== Kdelr1, ER lumen protein-retaining receptor 1, Mus musculus ==

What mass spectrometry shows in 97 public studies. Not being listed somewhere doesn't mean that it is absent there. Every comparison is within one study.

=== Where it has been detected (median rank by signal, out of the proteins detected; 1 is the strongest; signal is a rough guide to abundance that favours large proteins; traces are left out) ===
- C2C12 myotubes; rank 770 of 3800 (3 studies, 700 to 4000)
- primary neurons; rank 1400 of 9200 (1 study)
- subcutaneous adipose tissue; rank 1400 of 8700 (1 study)
- intestinal crypt (Paneth cell-enriched); rank 500 of 1000 (1 study)
- cultured microglia; rank 1400 of 7000 (1 study)
- visceral adipose tissue; rank 1700 of 8700 (1 study)
- pancreas; rank 1700 of 7000 (3 studies, 1200 to 3000)
- glomeruli; rank 2200 of 9700 (1 study)
- alveolar macrophages; rank 1500 of 4000 (1 study)
- brain endothelial cells; rank 2000 of 7200 (1 study)
- small intestine; rank 1900 of 6900 (1 study)
- Hoxb8-FL cells; rank 1300 of 2600 (1 study)
- lymph node fibroblastic reticular cells; rank 1500 of 2800 (1 study)
- brown adipose tissue; rank 2400 of 7000 (2 studies, 1900 to 2900)
- calvarial osteoblasts; rank 2100 of 4800 (1 study)
- retina; rank 2200 of 4800 (5 studies, 430 to 4600)
- cardiomyocytes; rank 2400 of 5500 (1 study)
- skin; rank 2400 of 5500 (2 studies, 1300 to 3500)
- granulosa cells; rank 1800 of 3200 (1 study)
- BV-2 cells; rank 3000 of 8100 (1 study)
- liver; rank 2700 of 5500 (19 studies, middle half 2000 to 3800)
- colon; rank 2300 of 3900 (3 studies, 1200 to 5700)
- spinal cord stem cell cultures; rank 3300 of 7700 (1 study)
- bone marrow-derived macrophages; rank 3200 of 6300 (2 studies, 2400 to 4000)
- pericytes; rank 2900 of 5000 (1 study)
- pancreatic islets; rank 3800 of 8500 (2 studies, 2200 to 5400)
- microglia; rank 3600 of 7400 (3 studies, 1300 to 6300)
- NIH-3T3 cells; rank 3400 of 6800 (1 study)
- intestine; rank 3800 of 8000 (1 study)
- cardiac outflow tract; rank 3400 of 6200 (1 study)
- spleen; rank 3900 of 8100 (3 studies, 2100 to 4400)
- kidney; rank 3800 of 7400 (7 studies, 1800 to 7300)
- heart left ventricle; rank 3200 of 5000 (1 study)
- embryonic fibroblasts; rank 4000 of 7600 (6 studies, 2800 to 4700)
- brain; rank 3700 of 6500 (4 studies, 3200 to 4300)
- spinal cord macrophages; rank 4400 of 8400 (1 study)
- colon epithelial cells; rank 4000 of 6800 (3 studies, 1200 to 4500)
- large intestine; rank 4100 of 7300 (1 study)
- lung; rank 4200 of 7400 (6 studies, 1000 to 5900)
- heart; rank 3800 of 6000 (2 studies, 3300 to 4400)
- cerebellum; rank 3900 of 6000 (1 study)
- stomach; rank 4400 of 7700 (2 studies, 4300 to 4500)
- intestinal epithelial cells; rank 4300 of 7300 (1 study)
- cerebral cortex; rank 4300 of 7000 (3 studies, 2500 to 4900)
- hippocampus; rank 4300 of 6900 (2 studies, 4100 to 4500)
- podocytes; rank 4500 of 7400 (1 study)
- tenocytes; rank 4100 of 6200 (1 study)
- Th2 cells; rank 4500 of 7100 (1 study)
- T cells; rank 4700 of 7400 (1 study)
- Hepa 1-6 cells; rank 4900 of 7800 (1 study)
- thoracic aorta; rank 4900 of 7900 (1 study)
- testis; rank 5100 of 8400 (1 study)
- B16-F10 cells; rank 4900 of 7400 (1 study)
- ovary; rank 5300 of 7900 (1 study)
- somites; rank 5200 of 7500 (1 study)
- anterior presomitic mesoderm; rank 5200 of 7500 (1 study)
- thalamus; rank 5900 of 8800 (1 study)

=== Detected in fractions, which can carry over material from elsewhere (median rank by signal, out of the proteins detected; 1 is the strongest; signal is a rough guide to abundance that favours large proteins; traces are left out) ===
- lung, extracellular vesicles; rank 470 of 2600 (1 study)
- brain, extracellular vesicles; rank 520 of 2500 (2 studies, 300 to 730)

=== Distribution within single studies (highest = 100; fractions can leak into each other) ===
- liver 100, kidney 71, brain 26
- microglia 100, cultured microglia 77, BV-2 cells 22
- liver 100, large intestine 56, lung 47, stomach 46, down to brain 26

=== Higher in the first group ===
- splenic follicular B cells from mice, sorted and activated in culture with anti-IgM and IL-4 for 24 h; Myc knockout vs control: 2× (n=3)
- primary CD4+ T cells from mice transduced with an empty vector; CD3/CD28 activation for 24 h vs non-stimulated, empty vector: 1.9× (n=4)
- primary CD4+ T cells from mice transduced with an empty vector; CD3/CD28 activation for 48 h vs non-stimulated, empty vector: 2.1× (n=4)
- mouse EPP2 pancreatic cancer cells with doxycycline-induced Cas9; Elp3 knockout vs control, both with 50 nM rapamycin: 1.7× (n=5)
- mouse EPP2 pancreatic cancer cells with doxycycline-induced Cas9; 50 nM rapamycin (40 h) vs DMSO in Ctu1 knockout cells: 1.5× (n=5)
- cytoplasmic fraction of livers from 3-month-old C57BL/6 mice; hepatocyte-specific Atg7 knockout vs control: 2.8×
- cytoplasmic fraction of livers from 3-month-old C57BL/6 mice; hepatocyte Atg7 knockout with p62 S351A vs control: 2.3×
- cytoplasmic fraction of livers from 3-month-old C57BL/6 mice; hepatocyte Atg7 knockout with p62 T352A vs control: 2.1×
- CD11b-positive microglia isolated from cerebrum of mice; APP NL-G-F knock-in vs wild type, 12 months old: quantified only in APP-KI 12 mo (n=3)
- pancreas of mice; cerulein-induced acute pancreatitis vs sham: 1.7× (n=6)
- superior mesenteric artery of 14-week-old mice; smooth muscle-specific LRP1 knockout vs wild type: quantified only in LRP1 knockout (n=4)

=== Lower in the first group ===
- B cells purified from lymph nodes of adult C57BL/6 mice; anti-CD40 + IL-4 (40 h) vs naive: 3.6× (n=3)
- B cells purified from lymph nodes of adult C57BL/6 mice; anti-IgM + IL-4 (40 h) vs naive: quantified only in naive (n=3)
- brain of C57BL/6J mice; 4 weeks vs 1 week of age: 2.1× (n=9)

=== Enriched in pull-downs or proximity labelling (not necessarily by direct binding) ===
- biotin-phenol proximity-labeled streptavidin pull-downs from AAV-infected primary mouse cortical neurons; APEX2-CDK3 proximity labeling vs control AAV: quantified only in APEX2-CDK3 (n=3)

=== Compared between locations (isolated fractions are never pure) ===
- extracellular vesicles from mouse 4T1 breast cancer cells; MoVes vs small EVs: 21× higher (n=3)
- Mus musculus; brain capillary fraction vs whole brain lysate: 2.9× higher (n=4)
- Mus musculus; kidney vs brain: 2.7× higher (n=2)
- Mus musculus; liver vs brain: 3.9× higher (n=2)
- Mus musculus; pDC vs cDC1: 2.4× higher (n=4)